SCO4590 (Glyoxalase-like domain-containing protein), Streptomyces coelicolor

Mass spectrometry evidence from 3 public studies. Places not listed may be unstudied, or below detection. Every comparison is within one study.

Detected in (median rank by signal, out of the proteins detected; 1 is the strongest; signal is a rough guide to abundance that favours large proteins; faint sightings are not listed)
* cultured cells; #950 of 1900 (3 studies, 340 to 960)

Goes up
* M1152 vs M145 at 33 h after inoculation — mycelium of Streptomyces coelicolor M1152 from batch fermentations vs mycelium of Streptomyces coelicolor M145 from batch fermentations — 4.3-fold (n=3)

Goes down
* strain 2H1I vs wild type — Streptomyces coelicolor colonies grown on SFM agar — 1.5-fold (n=3)
* strain 9H1A vs wild type — Streptomyces coelicolor colonies grown on SFM agar — 2.5-fold (n=3)